## Streptomyces coelicolor PIG-L family deacetylase (SCO0394)

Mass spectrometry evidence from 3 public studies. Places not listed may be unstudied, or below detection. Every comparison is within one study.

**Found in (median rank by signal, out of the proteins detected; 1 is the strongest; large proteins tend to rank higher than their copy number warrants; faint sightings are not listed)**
* cultured cells: rank 1500 of 2100 (1 study)

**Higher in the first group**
* 65 h vs 33 h after inoculation (after vs before phosphate depletion), in mycelium of Streptomyces coelicolor M1152 from batch fermentations: 2.9-fold (n=3)
* strain 2H1A vs wild type, in Streptomyces coelicolor colonies grown on SFM agar: 8.3-fold (n=3)
* strain 2H1I vs wild type, in Streptomyces coelicolor colonies grown on SFM agar: 8.3-fold (n=3)
* strain 8H1B vs wild type, in Streptomyces coelicolor colonies grown on SFM agar: 16-fold (n=3)
* strain 9H1A vs wild type, in Streptomyces coelicolor colonies grown on SFM agar: 11-fold (n=3)
* strain 9H1B vs wild type, in Streptomyces coelicolor colonies grown on SFM agar: 17-fold (n=3)